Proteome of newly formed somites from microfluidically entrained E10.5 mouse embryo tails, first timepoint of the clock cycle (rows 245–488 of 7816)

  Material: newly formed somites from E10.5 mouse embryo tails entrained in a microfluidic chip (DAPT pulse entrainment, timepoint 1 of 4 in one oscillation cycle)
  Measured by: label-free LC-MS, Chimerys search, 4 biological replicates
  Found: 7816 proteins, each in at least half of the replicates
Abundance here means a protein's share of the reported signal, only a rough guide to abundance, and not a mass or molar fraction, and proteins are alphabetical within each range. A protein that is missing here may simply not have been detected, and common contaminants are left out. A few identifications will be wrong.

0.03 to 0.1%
  Alanine--tRNA ligase, cytoplasmic (Aars1)
  Apoptotic chromatin condensation inducer in the nucleus (Acin1)
  Aconitate hydratase, mitochondrial (Aco2)
  Actin, alpha skeletal muscle (Acta1)
  Alpha-actinin-1 (Actn1)
  Putative uncharacterized protein (Actr3)
  Alcohol dehydrogenase class-3 (Adh5)
  Aldo-keto reductase family 1 member B1 (Akr1b1)
  Aflatoxin B1 aldehyde reductase member 2 (Akr7a2)
  AP-2 complex subunit alpha-1 (Ap2a1)
  AP complex subunit beta (Ap2b1)
  Coatomer subunit delta (Arcn1)
  Rho GDP-dissociation inhibitor 1 (Arhgdia)
  Sodium/potassium-transporting ATPase subunit alpha-1 (Atp1a1)
  ATPase, Ca++ transporting, cardiac muscle, slow twitch 2, isoform CRA_b (Atp2a2)
  ATP synthase subunit gamma (Atp5c1)
  ATP synthase peripheral stalk subunit d, mitochondrial (Atp5pd)
  Tyrosine-protein kinase BAZ1B (Baz1b)
  Bleomycin hydrolase (Blmh)
  Basic leucine zipper and W2 domain-containing protein 1 (Bzw1)
  Calcyclin-binding protein (Cacybp)
  Calmodulin-3 (Calm3)
  Calnexin, isoform CRA_a (Canx)
  Adenylyl cyclase-associated protein 1 (Cap1)
  Caprin-1 (Caprin1)
  Cbx3 protein (Cbx3)
  Chromobox protein homolog 5 (Cbx5)
  Cyclin-dependent kinase 1 (Cdk1)
  Cytoskeleton-associated protein 4 (Ckap4)
  CCHC-type zinc finger nucleic acid binding protein (Cnbp)
  Coatomer subunit alpha (Copa)
  Coatomer subunit beta' (Copb2)
  Coactosin-like protein (Cotl1)
  Citrate synthase, mitochondrial (Cs)
  Putative uncharacterized protein (Csde1)
  Exportin-2 (Cse1l)
  Cytochrome c (Cycs)
  ATP-dependent RNA helicase DDX1 (Ddx1)
  Probable ATP-dependent RNA helicase DDX46 (Ddx46)
  Putative uncharacterized protein (Dnmt1)
  Elongation factor 1-beta (Eef1b)
  Eukaryotic translation initiation factor 2 subunit 1 (Eif2s1)
  Eif2s2 protein (Eif2s2)
  Eukaryotic translation initiation factor 2, subunit 3, structural gene X-linked (Eif2s3x)
  Eukaryotic translation initiation factor 3 subunit B (Eif3b)
  Eukaryotic translation initiation factor 3 subunit C (Eif3c)
  Eukaryotic translation initiation factor 3 subunit D (Eif3d)
  Eukaryotic translation initiation factor 3 subunit E (Eif3e)
  Eukaryotic initiation factor 4A-III (Eif4a3)
  Putative uncharacterized protein (Eif4b)
  Eif4g1 protein (Eif4g1)
  ELAV-like protein 1 (Elavl1)
  Elongator complex protein 1 (Elp1)
  Beta-enolase (Eno3)
  Erythrocyte protein band 4.1-like 2 (Epb41l2)
  130kDa Protein 4.1B MEF cell isoform (Epb41l3)
  Fatty acid-binding protein 5 (Fabp5)
  40S ribosomal protein S30 (fau)
  rRNA 2'-O-methyltransferase fibrillarin (Fbl)
  Fumarate hydratase, mitochondrial (Fh)
  Peptidyl-prolyl cis-trans isomerase FKBP3 (Fkbp3)
  Far upstream element-binding protein 1 (Fubp1)
  MKIAA4115 protein (G3bp1)
  Glycine--tRNA ligase (Gars1)
  Trifunctional purine biosynthetic protein adenosine-3 (Gart)
  Stalled ribosome sensor GCN1 (Gcn1)
  Gem-associated protein 5 (Gemin5)
  Golgi apparatus protein 1 (Glg1)
  Ribosomal protein L15 (Gm10020)
  GMP synthase [glutamine-hydrolyzing] (Gmps)
  Glucose-6-phosphate isomerase (Gpi)
  Eukaryotic peptide chain release factor GTP-binding subunit ERF3A (Gspt1)
  General transcription factor II-I (Gtf2i)
  Histone H1.0 (H1-0)
  Histone H1.4 (H1-4)
  Histone H2A type 1-I (H2ac13)
  Trifunctional enzyme subunit alpha, mitochondrial (Hadha)
  Host cell factor 1 (Hcfc1)
  Putative uncharacterized protein (Hdlbp)
  High mobility group protein HMGI-C (Hmga2)
  High mobility group protein B3 (Hmgb3)
  Heterogeneous nuclear ribonucleoprotein A0 (Hnrnpa0)
  Heterogeneous nuclear ribonucleoprotein D, isoform CRA_a (Hnrnpd)
  E3 ubiquitin-protein ligase HUWE1 (Huwe1)
  Hypoxia up-regulated protein 1 (Hyou1)
  Isoleucine--tRNA ligase, cytoplasmic (Iars1)
  Isocitrate dehydrogenase (Idh1)
  Insulin-like growth factor 2 mRNA-binding protein 2 (Igf2bp2)
  Insulin-like growth factor 2 mRNA-binding protein 3 (Igf2bp3)
  Interleukin enhancer-binding factor 3 (Ilf3)
  MICOS complex subunit Mic60 (Immt)
  Importin-5 (Ipo5)
  Lysine--tRNA ligase (Kars)
  Far upstream element-binding protein 2 (Khsrp)
  Kinesin-1 heavy chain (Kif5b)
  Laminin B1 subunit 1 (Lamb1)
  Leucyl-tRNA synthetase (Lars)
  Leucine-rich PPR motif-containing protein, mitochondrial (Lrpprc)
  Putative RNA-binding protein Luc7-like 2 (Luc7l2)
  Core histone macro-H2A.2 (Macroh2a2)
  Malate dehydrogenase, cytoplasmic (Mdh1)
  Proliferation marker protein Ki-67 (Mki67)
  DNA mismatch repair protein Msh6 (Msh6)
  C-1-tetrahydrofolate synthase, cytoplasmic (Mthfd1)
  Myosin, light chain 12A, regulatory, non-sarcomeric (Myl12a)
  Myosin light polypeptide 6 (Myl6)
  N-alpha-acetyltransferase 15, NatA auxiliary subunit (Naa15)
  Nascent polypeptide-associated complex subunit alpha, muscle-specific form (Naca)
  Nucleosome assembly protein 1-like 1 (Nap1l1)
  Putative uncharacterized protein (Nap1l4)
  Neural cell adhesion molecule 1 (Ncam1)
  E3 ubiquitin-protein ligase (Nedd4)
  Nestin (Nes)
  Nidogen-2 (Nid2)
  Nucleolar protein 56 (Nop56)
  Putative uncharacterized protein (Nsfl1c)
  Nuclear migration protein nudC (Nudc)
  Polyadenylate-binding protein (Pabpc4)
  Bifunctional phosphoribosylaminoimidazole carboxylase/phosphoribosylaminoimidazole succinocarboxamide synthetase (Paics)
  Parkinson disease protein 7 homolog (Park7)
  Protein polybromo-1 (Pbrm1)
  Poly(rC)-binding protein 2 (Pcbp2)
  Phosphoribosylformylglycinamidine synthase (Pfas)
  ATP-dependent 6-phosphofructokinase, liver type (Pfkl)
  6-phosphogluconate dehydrogenase, decarboxylating (Pgd)
  Prohibitin 1 (Phb1)
  D-3-phosphoglycerate dehydrogenase (Phgdh)
  Presequence protease, mitochondrial (Pitrm1)
  Peptidyl-prolyl cis-trans isomerase D (Ppid)
  Serine/threonine-protein phosphatase PP1-alpha catalytic subunit (Ppp1ca)
  Peroxiredoxin 6 (Prdx6)
  Prolyl endopeptidase (Prep)
  Pre-mRNA-processing factor 19 (Prpf19)
  PRP4 pre-mRNA processing factor 4 homolog (Yeast) (Prpf4)
  Phosphoserine aminotransferase (Psat1)
  PC4 and SFRS1-interacting protein (Psip1)
  Proteasome subunit alpha type-4 (Psma4)
  Proteasome subunit alpha type-6 (Psma6)
  Proteasome subunit alpha type (Psma7)
  Proteasome subunit beta type-1 (Psmb1)
  26S proteasome regulatory subunit 4 (Psmc1)
  26S proteasome regulatory subunit 7 (Psmc2)
  26S proteasome regulatory subunit 6A (Psmc3)
  Uncharacterized protein (Psmc5)
  Proteasome (Prosome, macropain) 26S subunit, ATPase, 6 (Psmc6)
  26S proteasome non-ATPase regulatory subunit 11 (Psmd11)
  26S proteasome non-ATPase regulatory subunit 12 (Psmd12)
  26S proteasome non-ATPase regulatory subunit 13 (Psmd13)
  26S proteasome non-ATPase regulatory subunit 2 (Psmd2)
  26S proteasome non-ATPase regulatory subunit 3 (Psmd3)
  Polypyrimidine tract binding protein 1 (Ptbp1)
  Putative uncharacterized protein (Ptges3)
  Inactive tyrosine-protein kinase 7 (Ptk7)
  Peroxidasin homolog (Drosophila) (Pxdn)
  RNA-binding protein FUS (Q3UK30)
  Glutamine--tRNA ligase (Qars1)
  HnRNP-associated with lethal yellow, isoform CRA_f (Raly)
  Ran-specific GTPase-activating protein (Ranbp1)
  E3 SUMO-protein ligase RanBP2 (Ranbp2)
  Ran GTPase-activating protein 1 (Rangap1)
  Arginine--tRNA ligase, cytoplasmic (Rars1)
  RNA-binding protein 14 (Rbm14)
  Putative uncharacterized protein (Rdx)
  GTP-binding protein REM 2 (Rem2)
  Transforming protein RhoA (Rhoa)
  Large ribosomal subunit protein uL5 (Rpl11)
  Large ribosomal subunit protein uL13 (Rpl13a)
  Ribosomal protein L19 (Rpl19)
  Large ribosomal subunit protein eL21 (Rpl21)
  Large ribosomal subunit protein eL22 (Rpl22)
  Large ribosomal subunit protein uL15 (Rpl27a)
  MCG126194, isoform CRA_a (Rpl31)
  60S ribosomal protein L36 (Rpl36-ps3)
  Large ribosomal subunit protein eL42 (Rpl36a)
  MCG112980, isoform CRA_a (Rpl37a)
  Large ribosomal subunit protein eL38 (Rpl38)
  Dolichyl-diphosphooligosaccharide--protein glycosyltransferase subunit 1 (Rpn1)
  Small ribosomal subunit protein eS21 (Rps21)
  40S ribosomal protein S24 (Rps24)
  MCG10725, isoform CRA_a (Rps25)
  Small ribosomal subunit protein eS26 (Rps26)
  Small ribosomal subunit protein eS28 (Rps28)
  Ribonucleoside-diphosphate reductase large subunit (Rrm1)
  RNA-splicing ligase RtcB homolog (Rtcb)
  RuvB-like helicase (Ruvbl1)
  RuvB-like helicase (Ruvbl2)
  SUMO-activating enzyme subunit 1 (Sae1)
  Succinate dehydrogenase [ubiquinone] flavoprotein subunit, mitochondrial (Sdha)
  Septin 11, isoform CRA_b (Septin11)
  Septin-2 (Septin2)
  Splicing factor 3A subunit 1 (Sf3a1)
  Splicing factor 3B subunit 1 (Sf3b1)
  Splicing factor 3B subunit 2 (Sf3b2)
  Splicing factor 3b, subunit 3 (Sf3b3)
  Serine hydroxymethyltransferase, mitochondrial (Shmt2)
  Transcription activator BRG1 (Smarca4)
  SWI/SNF-related matrix-associated actin-dependent regulator of chromatin subfamily A member 5 (Smarca5)
  SWI/SNF complex subunit SMARCC1 (Smarcc1)
  Structural maintenance of chromosomes protein 1A (Smc1a)
  Structural maintenance of chromosomes protein 2 (Smc2)
  Structural maintenance of chromosomes protein (Smc3)
  Structural maintenance of chromosomes protein 4 (Smc4)
  Small nuclear ribonucleoprotein 70 (U1) (Snrnp70)
  Small nuclear ribonucleoprotein-associated protein B (Snrpb)
  Small nuclear ribonucleoprotein Sm D2 (Snrpd2)
  Small nuclear ribonucleoprotein Sm D3 (Snrpd3)
  Spectrin beta chain, non-erythrocytic 1 (Sptbn1)
  Spermidine synthase (Srm)
  Serine/arginine repetitive matrix protein 2 (Srrm2)
  Serrate RNA effector molecule homolog (Srrt)
  Serine/arginine-rich splicing factor 2 (Srsf2)
  Putative uncharacterized protein (Srsf4)
  Serine/arginine-rich splicing factor 7 (Srsf7)
  FACT complex subunit SSRP1 (Ssrp1)
  Putative uncharacterized protein (St13)
  Stathmin (Stmn1)
  Suppressor of Ty 16 (Supt16)
  Heterogeneous nuclear ribonucleoprotein Q (Syncrip)
  Transgelin-2 (Tagln2)
  Transaldolase (Taldo1)
  Thyroid hormone receptor-associated protein 3 (Thrap3)
  Talin-1 (Tln1)
  Transportin-1 (Tnpo1)
  DNA topoisomerase 2-alpha (Top2a)
  DNA topoisomerase 2-beta (Top2b)
  Tropomyosin alpha-4 chain (Tpm4)
  Putative uncharacterized protein (Tpp2)
  Translationally-controlled tumor protein (Tpt1)
  Elongation factor Tu, mitochondrial (Tufm)
  Thioredoxin (Txn)
  Ubiquitin-conjugating enzyme E2 N (Ube2n)
  Uridine 5'-monophosphate synthase (Umps)
  Regulator of nonsense transcripts 1 (Upf1)
  Putative uncharacterized protein (Uqcrc1)
  Cytochrome b-c1 complex subunit 2, mitochondrial (Uqcrc2)
  Versican core protein (Vcan)
  Vinculin (Vcl)
  Non-selective voltage-gated ion channel VDAC1 (Vdac1)
  Voltage-dependent anion-selective channel protein 2 (Vdac2)
  Putative uncharacterized protein (Wdr1)
  Putative uncharacterized protein (Ybx1)
  14-3-3 protein beta/alpha (Ywhab)
  14-3-3 protein gamma subtype (Ywhag)
  14-3-3 protein eta (Ywhah)